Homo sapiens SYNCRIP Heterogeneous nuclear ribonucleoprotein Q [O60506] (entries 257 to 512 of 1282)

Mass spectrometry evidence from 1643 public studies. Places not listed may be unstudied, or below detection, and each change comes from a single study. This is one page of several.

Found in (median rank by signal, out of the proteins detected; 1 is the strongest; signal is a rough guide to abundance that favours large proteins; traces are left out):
choroid plexus organoids  #240 of 6300 (1 study)
BEAS-2B cells  #150 of 2500 (3 studies, 120 to 440)
BT-20 cells  #230 of 6000 (2 studies, 120 to 350)
AsPC-1 cells  #190 of 4000 (3 studies, 170 to 190)
NCI-H23 cells  #220 of 5400 (2 studies, 96 to 340)
pancreatic neuroendocrine neoplasm  #250 of 7000 (1 study)
mesenchymal stem cells  #210 of 4800 (4 studies, 140 to 280)
SeAx cells  #180 of 3500 (1 study)
A549-ACE2 cells (Homo sapiens with Severe acute respiratory syndrome coronavirus 2)  #230 of 5700 (3 studies, 120 to 400)
Calu-3 cells (Homo sapiens with Severe acute respiratory syndrome coronavirus 2)  #260 of 7400 (4 studies, 160 to 440)
OPM-2 cells  #270 of 8100 (1 study)
VL-17A cells  #240 of 6100 (1 study)
renal proximal tubular epithelial cells (Homo sapiens with BK polyomavirus)  #260 of 7500 (1 study)
fibroblasts (Homo sapiens with Murine respirovirus)  #260 of 7300 (1 study)
HFFF2 cells (Homo sapiens with Human betaherpesvirus 5)  #250 of 6800 (1 study)
SUIT-2 cells  #150 of 2300 (2 studies, 140 to 160)
HGEK-16 gingival keratinocytes  #170 of 3100 (1 study)
neural progenitor cells  #230 of 5700 (5 studies, 180 to 410)
BLM cells  #270 of 7700 (1 study)
SIG-M5 cells  #230 of 5800 (1 study)
A549-ACE2 cells  #230 of 5700 (3 studies, 130 to 400)
Huh-7 Lunet cells  #160 of 2700 (1 study)
KGN cells  #200 of 4100 (3 studies, 160 to 260)
PC-3 cells  #250 of 6400 (9 studies, middle half 140 to 300)
neuroblastoma cells  #120 of 1600 (3 studies, 76 to 240)
PSN1 cells  #290 of 8900 (1 study)
A2780 cells  #240 of 6100 (4 studies, 48 to 680)
KBM-7 cells  #270 of 7500 (1 study)
Huh7 cells  #250 of 6500 (14 studies, middle half 210 to 350)
HCA2 fibroblasts  #140 of 2000 (1 study)
293T cells (Homo sapiens with Severe acute respiratory syndrome coronavirus 2)  #280 of 7600 (1 study)
aortic smooth muscle cells  #230 of 5300 (1 study)
A375 cells  #240 of 5500 (15 studies, middle half 200 to 290)
colorectal cancer organoids  #220 of 4600 (4 studies, 84 to 570)
A549 cells  #250 of 6200 (33 studies, middle half 160 to 340)
HEK293T cells  #220 of 4700 (50 studies, middle half 150 to 290)
HEK293T cells (Homo sapiens with Severe acute respiratory syndrome coronavirus 2)  #230 of 5200 (1 study)
hTERT-BJ-5ta fibroblasts  #160 of 2300 (1 study)
LS1034 cells  #290 of 7900 (1 study)
NT2 cells  #250 of 6100 (2 studies, 240 to 270)
HMC3 cells  #290 of 8100 (2 studies, 270 to 310)
ovarian clear cell carcinoma cells  #250 of 6100 (1 study)
coronary artery smooth muscle cells  #210 of 4000 (1 study)
iPSC-derived midbrain progenitor cells  #260 of 6700 (1 study)
CD3+ T cells  #180 of 3100 (1 study)
iPSC-derived cardiomyocyte differentiation culture  #220 of 4400 (1 study)
HFFF-TERT fibroblasts (Homo sapiens with Human betaherpesvirus 5)  #280 of 7000 (2 studies, 250 to 300)
PEER cells  #190 of 3400 (1 study)
HepAD38 cells  #220 of 4400 (1 study)
JSQ-3 cells  #190 of 3300 (1 study)
PC-3 and PC-3M cells  #170 of 2600 (1 study)
AC16 cells  #270 of 6500 (2 studies, 250 to 280)
MM.1S cells  #250 of 5600 (8 studies, middle half 170 to 310)
MKL-1 cells (Homo sapiens with Merkel cell polyomavirus)  #210 of 3900 (1 study)
N/TERT keratinocytes  #230 of 4700 (1 study)
LPS141 cells  #270 of 6600 (1 study)
HBLAK cells  #160 of 2400 (1 study)
cerebral organoids  #250 of 5400 (9 studies, middle half 150 to 300)
metastatic pancreatic ductal adenocarcinoma tumor  #280 of 7000 (1 study)
SH-SY5Y cells  #280 of 7100 (16 studies, middle half 240 to 350)
Panc-1 cells  #250 of 5300 (9 studies, middle half 200 to 300)
OCI-Ly1 cells  #300 of 7900 (1 study)
HFFF-TERT fibroblasts (Homo sapiens with Vaccinia virus)  #280 of 6900 (2 studies, 270 to 290)
MKN cells  #160 of 2200 (1 study)
ES-2 cells  #240 of 4800 (1 study)
HFFF-TERT fibroblasts  #280 of 6900 (2 studies, 260 to 310)
embryonic stem cells  #290 of 7100 (6 studies, 86 to 530)
urothelial tumoroids  #210 of 3800 (1 study)
A431 cells  #270 of 6200 (4 studies, 170 to 760)
2102Ep cells  #200 of 3200 (1 study)
lentoid bodies  #320 of 8700 (1 study)
glioma stem cells  #290 of 7000 (3 studies, 98 to 5100)
A549 cells (Homo sapiens with Influenza B virus)  #250 of 5300 (1 study)
U-87 MG cells  #250 of 5200 (4 studies, 95 to 1400)
U1 cells (Homo sapiens with Human immunodeficiency virus 1)  #280 of 6400 (1 study)
pancreatic tumor epithelium  #200 of 3200 (1 study)
ventricular zone  #180 of 2600 (1 study)
MEG-01 cells  #300 of 7300 (2 studies, 120 to 480)
HSB-2 cells  #200 of 3300 (1 study)
iPS cells  #200 of 3400 (5 studies, 140 to 240)
RPTEC/TERT1 cells  #200 of 3300 (2 studies, 180 to 230)
UPMD2 cells  #200 of 3200 (1 study)
iPSC-derived myoblasts  #270 of 5700 (1 study)
SK-N-BE(2) cells (Homo sapiens with Human alphaherpesvirus 3)  #260 of 5600 (1 study)
prostate cancer cells  #240 of 4500 (4 studies, 85 to 380)
Huh1 cells  #270 of 5900 (2 studies, 240 to 300)
C-33 A cells  #130 of 1400 (1 study)
CHLA-266 cells  #190 of 2700 (1 study)
patient-derived glioblastoma cells  #230 of 4100 (1 study)
endometrium  #220 of 4000 (1 study)
AMO-1 cells  #220 of 3900 (2 studies, 140 to 320)
NCI-H838 cells  #200 of 3100 (1 study)
urothelial tumor cells  #220 of 3700 (1 study)
medulla-derived Silk-Ovarioids  #87 of 580 (1 study)
iPSC-derived retinal pigment epithelium  #320 of 7600 (1 study)
HPDE cells  #180 of 2500 (1 study)
HFE cells  #150 of 1700 (1 study)
BxPC-3 cells  #210 of 3300 (3 studies, 160 to 210)
SK-MEL-147 cells  #330 of 8000 (1 study)
NCI-H2030 cells  #270 of 5600 (2 studies, 220 to 330)
hESC-derived organoids  #310 of 7200 (1 study)
iPSC-derived cardiac cells  #300 of 6800 (1 study)
RCC4 cells  #290 of 6300 (1 study)
patient-derived tumoroids  #300 of 6600 (1 study)
MSTO-211H spheroids  #71 of 360 (1 study)
luminal progenitor cells  #280 of 5800 (1 study)
THP-1 macrophages (Homo sapiens with Vaccinia virus)  #320 of 7200 (1 study)
SW1710 cells  #190 of 2500 (1 study)
EGI-1 cells  #280 of 5800 (1 study)
tumor-associated macrophages  #260 of 4700 (2 studies, 240 to 280)
neural stem cell spheroids  #200 of 2600 (1 study)
U2OS cells  #260 of 4800 (20 studies, middle half 170 to 330)
PL45 cells  #190 of 2500 (1 study)
BeWo b30 cells  #240 of 4000 (1 study)
head and neck squamous cell carcinoma tumor  #370 of 9200 (1 study)
mammary xenograft tumor (Homo sapiens with Mus musculus)  #340 of 8100 (1 study)
umbilical vein endothelial cells  #250 of 4100 (6 studies, 100 to 500)
ARPE-19 cells  #310 of 6600 (2 studies, 270 to 360)
HD-MB03 cells  #260 of 4300 (2 studies, 190 to 320)
KCNR cells  #360 of 8700 (1 study)
BE(2)-C cells  #290 of 5400 (2 studies, 250 to 320)
Merkel cell carcinoma xenograft tumor (Homo sapiens with Mus musculus)  #400 of 11000 (1 study)
Hs 766T cells  #190 of 2400 (2 studies)
medulloblastoma  #340 of 7700 (2 studies, 160 to 520)
H441 cells  #340 of 7600 (3 studies, 140 to 400)
SKOV3-IP1 cells  #310 of 6300 (1 study)
hepatic stellate cells  #320 of 6400 (1 study)
SCC61 cells  #230 of 3300 (1 study)
frontal lobe  #220 of 3000 (1 study)
OCI cells  #210 of 2900 (1 study)
pluripotent stem cell-derived neurons  #250 of 4100 (1 study)
thymus  #220 of 3100 (1 study)
acute myeloid leukemia cells  #260 of 4300 (1 study)
KM12SM cells  #330 of 6700 (1 study)
22Rv1 cells  #280 of 5000 (8 studies, middle half 140 to 630)
iPSC-derived podocytes  #230 of 3400 (1 study)
OE33 cells  #270 of 4600 (2 studies, 170 to 370)
NCI-H1650 cells  #230 of 3300 (1 study)
Capan-2 cells  #200 of 2400 (3 studies, 39 to 240)
oral squamous cell carcinoma  #270 of 4600 (1 study)
SW48 cells  #230 of 3400 (1 study)
H226 cells  #230 of 3100 (1 study)
SNU-387 cells  #320 of 6300 (2 studies, 250 to 390)
activated CD4+ T cells  #240 of 3400 (1 study)
Ewing sarcoma cells  #350 of 7300 (1 study)
SF188 cells  #210 of 2800 (1 study)
teratoma  #240 of 3400 (1 study)
myoblasts (Homo sapiens with Zika virus)  #230 of 3300 (1 study)
BT-549 cells  #310 of 5900 (4 studies, 110 to 380)
SK-HEP-1 cells  #250 of 3600 (1 study)
foreskin fibroblasts  #220 of 3000 (3 studies, 150 to 590)
IGROV1 cells  #300 of 5200 (1 study)
myospheres  #200 of 2500 (1 study)
Jurkat cells  #310 of 5600 (19 studies, middle half 170 to 450)
HaCaT cells (Homo sapiens with Human alphaherpesvirus 1)  #320 of 5800 (1 study)
tumor  #330 of 6200 (1 study)
iPSC-derived astrocytes  #340 of 6800 (4 studies, 280 to 610)
MAST109 cells  #390 of 8700 (1 study)
coronary artery endothelial cells  #260 of 3900 (4 studies, 140 to 290)
Caco-2 cells (Homo sapiens with Severe acute respiratory syndrome coronavirus 2)  #300 of 5100 (4 studies, 83 to 390)
bone marrow mesenchymal stromal cells  #290 of 4800 (2 studies, 230 to 360)
BJ fibroblasts  #210 of 2500 (1 study)
T47D cells  #280 of 4300 (8 studies, middle half 220 to 450)
bronchial epithelial cells (Homo sapiens with Severe acute respiratory syndrome-related coronavirus)  #310 of 5400 (1 study)
induced neurons  #330 of 5900 (5 studies, 200 to 1200)
BJ-5ta cells  #340 of 6400 (1 study)
Mast97 cells  #400 of 8700 (1 study)
HPAC cells  #210 of 2400 (3 studies, 190 to 260)
CD8+ T cells  #210 of 2400 (4 studies, 110 to 1100)
HFF-1 cells (Homo sapiens with Human betaherpesvirus 5)  #310 of 5100 (1 study)
UPMM3 cells  #250 of 3200 (1 study)
induced regulatory T cells  #260 of 3500 (1 study)
LN-18 cells  #210 of 2300 (1 study)
skin fibroblasts  #270 of 3800 (9 studies, middle half 140 to 360)
adipose-derived stem cells  #240 of 3100 (1 study)
skin tumor  #260 of 3500 (2 studies, 180 to 340)
H1299 cells  #370 of 7300 (3 studies, 150 to 640)
glioblastoma  #260 of 3400 (8 studies, middle half 150 to 380)
H1975 cells  #240 of 3000 (1 study)
RPMI-8226 cells  #310 of 4900 (3 studies, 90 to 590)
pancreatic β-like cell spheroids  #220 of 2400 (1 study)
OE19 cells  #260 of 3200 (1 study)
endothelial cells  #230 of 2700 (2 studies, 170 to 290)
SK-MEL-239 cells  #310 of 4700 (1 study)
neural stem cells  #410 of 8400 (2 studies, 350 to 470)
mitral valve  #240 of 3000 (1 study)
SK-N-BE(2)-C cells  #310 of 4700 (1 study)
ChiPS4 cells  #280 of 3900 (1 study)
placenta barrier model  #380 of 7000 (1 study)
bone marrow mesenchymal stem cells  #290 of 4000 (3 studies, 270 to 520)
SiHa cells (Homo sapiens with Human papillomavirus type 16)  #280 of 3900 (1 study)
bronchial epithelial cells (Homo sapiens with Severe acute respiratory syndrome coronavirus 2)  #330 of 5400 (1 study)
NIH:OVCAR-3 cells  #320 of 4900 (1 study)
UMRC-2 cells  #220 of 2400 (1 study)
WI-38 cells  #230 of 2500 (1 study)
NCI-H1975 cells  #340 of 5500 (2 studies, 230 to 450)
SGBS preadipocytes  #240 of 2600 (1 study)
MDA-MB-231 cells  #300 of 4200 (39 studies, middle half 190 to 400)
cortex-derived Silk-Ovarioids  #110 of 580 (1 study)
neurons  #350 of 5800 (1 study)
pericytes  #380 of 6500 (1 study)
keratinocytes  #300 of 4100 (6 studies, 160 to 550)
NLF cells  #280 of 3600 (1 study)
JHOC-5 cells  #390 of 6900 (2 studies, 370 to 420)
Huh7 cells (Homo sapiens with MERS coronavirus)  #390 of 6900 (1 study)
H4 neuroglioma cells  #280 of 3500 (1 study)
Huh7 cells (Homo sapiens with SARS coronavirus)  #380 of 6500 (1 study)
Caki-2 cells  #220 of 2100 (2 studies, 210 to 230)
cardiac fibroblasts  #270 of 3200 (2 studies, 190 to 360)
pericytes (Homo sapiens with Human immunodeficiency virus 1 with Severe acute respiratory syndrome coronavirus 2)  #390 of 6500 (1 study)
pleura  #360 of 5500 (1 study)
A549 cells (Homo sapiens with Human adenovirus C serotype 5)  #370 of 5600 (1 study)
esophagus  #260 of 2800 (6 studies, 180 to 840)
testis  #300 of 3900 (2 studies, 230 to 380)
mobilized peripheral blood CD34+ cells  #450 of 8300 (1 study)
Burkitt lymphoma tumor  #340 of 4900 (1 study)
fibroblasts  #370 of 5700 (6 studies, 95 to 670)
synovial fibroblasts  #310 of 4100 (2 studies, 220 to 410)
A549 cells (Homo sapiens with Severe acute respiratory syndrome coronavirus 2)  #310 of 4100 (4 studies, 88 to 590)
LX-2 cells  #420 of 7300 (2 studies, 390 to 450)
intermediate monocytes  #320 of 4100 (1 study)
stem cell-derived islets  #340 of 4700 (1 study)
MCF10A cells  #290 of 3400 (11 studies, middle half 220 to 370)
HFFF2 cells  #410 of 6700 (1 study)
OMM2.5 cells  #290 of 3400 (1 study)
intestinal epithelial cell monolayers  #370 of 5500 (1 study)
H1944 cells  #260 of 2700 (1 study)
cortical organoids  #350 of 4800 (5 studies, 180 to 440)
osteoblasts  #420 of 7100 (1 study)
ACH-3P cells  #260 of 2600 (1 study)
double-positive cells  #380 of 5800 (1 study)
H460 cells  #350 of 4800 (2 studies, 200 to 490)
brown adipocytes  #280 of 3100 (1 study)
AML cells  #390 of 5800 (4 studies, 65 to 460)
H1792 cells  #270 of 2900 (1 study)
enteroids  #400 of 6300 (1 study)
MFM223 and MDA-MB-231 cells  #420 of 6900 (1 study)
skeletal muscle myotubes  #300 of 3400 (2 studies, 250 to 340)
BT-474 cells  #390 of 5800 (4 studies, 95 to 700)
NCI-H292 cells  #230 of 2000 (1 study)
organotypic epidermis  #420 of 6700 (1 study)
786-O cells  #190 of 1400 (2 studies, 170 to 210)
differentiated neural progenitor cells  #400 of 5900 (1 study)
SiHa cells  #200 of 1400 (1 study)
HepG2 cells  #390 of 5800 (21 studies, middle half 270 to 510)
bone marrow  #320 of 3800 (2 studies, 220 to 420)
bone marrow mesenchymal progenitor cells  #300 of 3500 (1 study)
KM12C cells  #430 of 6800 (1 study)
iPSC-derived astrocytes (Homo sapiens with JC polyomavirus)  #450 of 7600 (1 study)
blastocyst  #400 of 5800 (1 study)
neuroepithelial stem cells  #300 of 3200 (1 study)
pericytes (Homo sapiens with Severe acute respiratory syndrome coronavirus 2)  #420 of 6500 (1 study)
T-ALL cells  #360 of 4800 (2 studies, 230 to 500)
CaOV3 cells  #370 of 5000 (1 study)
oral squamous cell carcinoma tissue  #220 of 1700 (1 study)
granulosa cells  #330 of 4000 (4 studies, 180 to 460)